Title: Sus scrofa FSD1L – Fibronectin type III and SPRY domain containing 1 like [F1SP52]

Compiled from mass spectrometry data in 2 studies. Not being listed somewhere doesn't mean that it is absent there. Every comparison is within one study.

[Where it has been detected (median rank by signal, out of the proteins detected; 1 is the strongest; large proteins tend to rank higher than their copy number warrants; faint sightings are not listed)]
  caudate nucleus  rank 1400 of 5100 (1 study)
  cerebral cortex  rank 1500 of 4600 (1 study)
  pituitary gland  rank 2000 of 6400 (1 study)